Title: Thr-Met

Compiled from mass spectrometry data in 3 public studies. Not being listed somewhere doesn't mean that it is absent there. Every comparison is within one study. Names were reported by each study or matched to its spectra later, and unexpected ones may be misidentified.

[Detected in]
* duodenum (Mus musculus) — 1 study
* small intestinal content (Mus musculus) — 1 study
* feces (Mus musculus) — 1 study